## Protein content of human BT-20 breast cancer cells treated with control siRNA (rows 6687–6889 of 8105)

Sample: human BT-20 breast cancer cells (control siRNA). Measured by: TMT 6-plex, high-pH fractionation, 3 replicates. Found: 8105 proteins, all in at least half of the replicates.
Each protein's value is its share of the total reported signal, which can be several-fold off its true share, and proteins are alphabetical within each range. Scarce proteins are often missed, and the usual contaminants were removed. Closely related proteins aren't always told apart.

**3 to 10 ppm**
ATP-binding cassette sub-family C member 9 (ABCC9); (Lyso)-N-acylphosphatidylethanolamine lipase (ABHD4); Actin-binding LIM protein 3 (ABLIM3); Absent in melanoma 1-like protein (AIM1L); AP-1 complex subunit sigma-2 (AP1S2); Rho guanine nucleotide exchange factor 3 (ARHGEF3); Rho guanine nucleotide exchange factor 4 (ARHGEF4); ADP-ribosylation factor-like protein 2-binding protein (ARL2BP); Ankyrin repeat and SOCS box protein 9 (ASB9); ATPase family AAA domain-containing protein 3B (ATAD3B); Beta-1,4-galactosyltransferase 3 (B4GALT3); Bromo adjacent homology domain-containing 1 protein (BAHD1); B-cell lymphoma/leukemia 11B (BCL11B); Biogenesis of lysosome-related organelles complex 1 subunit 5 (BLOC1S5); BLOC-1-related complex subunit 6 (BORCS6); Butyrophilin subfamily 2 member A1 (BTN2A1); Uncharacterized protein C11orf98 (C11orf98); Uncharacterized protein C14orf119 (C14orf119); Protein C19orf12 (C19orf12); UPF0449 protein C19orf25 (C19orf25); Uncharacterized protein C1orf21 (C1orf21); Uncharacterized protein C2orf15 (C2orf15); Calcium-binding protein 39-like (CAB39L); Calretinin (CALB2); Calcyphosin (CAPS); CASP8-associated protein 2 (CASP8AP2).
Coiled-coil domain-containing protein 167 (CCDC167); Coiled-coil domain-containing protein 32 (CCDC32); Coiled-coil domain-containing protein 71 (CCDC71); Cyclin-C (CCNC); Cyclin-Q (CCNQ); Hsp90 co-chaperone Cdc37-like 1 (CDC37L1); CDKN2AIP N-terminal-like protein (CDKN2AIPNL); CCAAT/enhancer-binding protein gamma (CEBPG); Centromere protein I (CENPI); Centromere protein L (CENPL); Centromere protein S (CENPS); Centrosomal protein of 135 kDa (CEP135); Centrosomal protein of 152 kDa (CEP152); Chromodomain-helicase-DNA-binding protein 7 (CHD7); Rab proteins geranylgeranyltransferase component A 1 (CHM); Cholinephosphotransferase 1 (CHPT1); Chromatin accessibility complex protein 1 (CHRAC1); Cytosolic iron-sulfur assembly component 2B (CIAO2B); Bis(monoacylglycero)phosphate synthase CLN5 (CLN5); Ceroid-lipofuscinosis neuronal protein 6 (CLN6); Collagen alpha-2(VI) chain (COL6A2); EF-hand calcium-binding domain-containing protein 4A (CRACR2B); Protein cereblon (CRBN); Cryptochrome-1 (CRY1); Casein kinase I isoform gamma-1 (CSNK1G1); Cytochrome b5 reductase 4 (CYB5R4).
Cytochrome P450 4B1 (CYP4B1); Cytohesin-3 (CYTH3); Protein artemis (DCLRE1C); DCN1-like protein 4 (DCUN1D4); Differentially expressed in FDCP 8 homolog (DEF8); Cytoplasmic dynein 2 intermediate chain 2 (DYNC2I2); Receptor-binding cancer antigen expressed on SiSo cells (EBAG9); ER degradation-enhancing alpha-mannosidase-like protein 2 (EDEM2); ELAV-like protein 2 (ELAVL2); RNA polymerase II elongation factor ELL2 (ELL2); EPM2A-interacting protein 1 (EPM2AIP1); Protein FAM114A2 (FAM114A2); Protein FAM117B (FAM117B); Protein FAM168A (FAM168A); Fanconi-associated nuclease 1 (FAN1); Fas-activated serine/threonine kinase (FASTK); RNA 2'-O-methyltransferase FBLL1 (FBLL1); F-box only protein 42 (FBXO42); Fasciculation and elongation protein zeta-2 (FEZ2); FGGY carbohydrate kinase domain-containing protein (FGGY); Folliculin (FLCN); Forkhead box protein P4 (FOXP4); Glia maturation factor gamma (GMFG); Glucosamine-6-phosphate deaminase 2 (GNPDA2); EKC/KEOPS complex subunit GON7 (GON7); G patch domain-containing protein 2 (GPATCH2).
GPN-loop GTPase 3 (GPN3); GSK3B-interacting protein (GSKIP); Serine/threonine-protein kinase haspin (HASPIN); 3-hydroxy-3-methylglutaryl-coenzyme A reductase (HMGCR); Protein-S-isoprenylcysteine O-methyltransferase (ICMT); ICOS ligand (ICOSLG); DNA-binding protein inhibitor ID-1 (ID1); Interferon gamma receptor 1 (IFNGR1); Intraflagellar transport protein 20 homolog (IFT20); Interleukin-1 receptor type 1 (IL1R1); Putative transmembrane protein INAFM2 (INAFM2); Inositol polyphosphate 1-phosphatase (INPP1); Ubiquitin-like protein ISG15 (ISG15); Inositol-tetrakisphosphate 1-kinase (ITPK1); Protein Jumonji (JARID2); KAT8 regulatory NSL complex subunit 3 (KANSL3); Lysine-specific demethylase 6B (KDM6B); Uncharacterized protein KIAA0930 (KIAA0930); N-lysine methyltransferase KMT5A (KMT5A); Histone-lysine N-methyltransferase KMT5C (KMT5C); Low-density lipoprotein receptor-related protein 11 (LRP11); Leucine-rich repeat protein 1 (LRR1); Leucine-rich repeat-containing protein 20 (LRRC20); Protein mab-21-like 4 (MAB21L4); Transcription factor MafK (MAFK); Mannosyl-oligosaccharide 1,2-alpha-mannosidase IA (MAN1A1).
Alpha-mannosidase 2C1 (MAN2C1); Muscleblind-like protein 2 (MBNL2); Protein-L-histidine N-pros-methyltransferase (METTL9); Major facilitator superfamily domain-containing protein 9 (MFSD9); Microphthalmia-associated transcription factor (MITF); MLX-interacting protein (MLXIP); MOB kinase activator 2 (MOB2); MORF4 family-associated protein 1 (MRFAP1); Large ribosomal subunit protein bL33m (MRPL33); Ribosomal protein L34 (MRPL34); Mitochondrial ribosome-associated GTPase 2 (MTG2); N-alpha-acetyltransferase 30 (NAA30); Nuclear receptor coactivator 1 (NCOA1); NFATC2-interacting protein (NFATC2IP); Nucleoside diphosphate kinase homolog 7 (NME7); NAD-capped RNA hydrolase NUDT12 (NUDT12); Nucleoredoxin (NXN); Proton-activated chloride channel (PACC1); 3',5'-cyclic-AMP phosphodiesterase 4D (PDE4D); [Pyruvate dehydrogenase (acetyl-transferring)] kinase isozyme 2, mitochondrial (PDK2); E3 SUMO-protein ligase PIAS1 (PIAS1); Homeobox protein PKNOX1 (PKNOX1); Pleckstrin-2 (PLEK2); Plexin-A3 (PLXNA3); Phosphomannomutase 1 (PMM1); Nuclear envelope pore membrane protein POM 121 (POM121).
Lysosomal thioesterase PPT2 (PPT2); Inactive tyrosine-protein kinase PRAG1 (PRAG1); Protein kinase C zeta type (PRKCZ); Proline-rich protein 3 (PRR3); PH and SEC7 domain-containing protein 4 (PSD4); PX domain-containing protein 1 (PXDC1); Ras-related protein Rab-19 (RAB19); Ras-related protein Rab-30 (RAB30); Cell cycle checkpoint control protein RAD9A (RAD9A); Ran guanine nucleotide release factor (RANGRF); DNA repair protein REV1 (REV1); DNA-binding protein RFX7 (RFX7); DNA-binding protein RFXANK (RFXANK); Regulator of G-protein signaling 10 (RGS10); RecQ-mediated genome instability protein 1 (RMI1); Rho-related GTP-binding protein RhoE (RND3); E3 ubiquitin-protein ligase RNF185 (RNF185); RNA polymerase I-specific transcription initiation factor RRN3 (RRN3); Selenocysteine insertion sequence-binding protein 2 (SECISBP2); Selenoprotein N (SELENON); Sideroflexin-4 (SFXN4); SIN3-HDAC complex-associated factor (SINHCAF); Tyrosine-protein phosphatase non-receptor type substrate 1 (SIRPA); Monocarboxylate transporter 6 (SLC16A5); Peroxisomal membrane protein PMP34 (SLC25A17); Solute carrier family 25 member 36 (SLC25A36).
Sulfate transporter (SLC26A2); High affinity copper uptake protein 1 (SLC31A1); GDP-fucose transporter 1 (SLC35C1); Solute carrier family 41 member 1 (SLC41A1); Solute carrier organic anion transporter family member 4A1 (SLCO4A1); Schlafen family member 11 (SLFN11); Cyclic GMP-AMP phosphodiesterase SMPDL3A (SMPDL3A); Sorting nexin-33 (SNX33); Sp110 nuclear body protein (SP110); PCTP-like protein (STARD10); StAR-related lipid transfer protein 3 (STARD3); STE20-related kinase adapter protein alpha (STRADA); Transcriptional adapter 1 (TADA1); Tyrosyl-DNA phosphodiesterase 1 (TDP1); AP-4 complex accessory subunit Tepsin (TEPSIN); Telomeric repeat-binding factor 1 (TERF1); Transforming growth factor-beta-induced protein ig-h3 (TGFBI); 52 kDa repressor of the inhibitor of the protein kinase (THAP12); Threonine synthase-like 1 (THNSL1); Transmembrane protein 120A (TMEM120A); Transmembrane protein 127 (TMEM127); Transmembrane protein 19 (TMEM19); Transmembrane protein 268 (TMEM268); Transmembrane protein 49, isoform CRA_b (TMEM49); Transmembrane protease serine 2 (TMPRSS2); Mitochondrial import receptor subunit TOM40B (TOMM40L).
Mitochondrial import receptor subunit TOM6 homolog (TOMM6); Mitochondrial import receptor subunit TOM7 homolog (TOMM7); E3 ubiquitin-protein ligase TRIM41 (TRIM41); tRNA (adenine(58)-N(1))-methyltransferase catalytic subunit TRMT61A (TRMT61A); tRNA 2'-phosphotransferase 1 (TRPT1); TSC22 domain family protein 2 (TSC22D2); tRNA-splicing endonuclease subunit Sen15 (TSEN15); Tetratricopeptide repeat protein 33 (TTC33); UbiA prenyltransferase domain-containing protein 1 (UBIAD1); Uridine-cytidine kinase-like 1 (UCKL1); Ubiquitin carboxyl-terminal hydrolase 38 (USP38); Actin-binding protein WASF3 (WASF3); WD repeat domain-containing protein 83 (WDR83); WD repeat domain phosphoinositide-interacting protein 1 (WIPI1); Palmitoyltransferase ZDHHC21 (ZDHHC21); Palmitoyltransferase ZDHHC6 (ZDHHC6); Zinc finger protein 41 homolog (ZFP41); Zinc finger protein ZFPM1 (ZFPM1); Zinc finger protein 48 (ZNF48); Zinc finger protein 593 (ZNF593); Zinc finger HIT domain-containing protein 3 (ZNHIT3).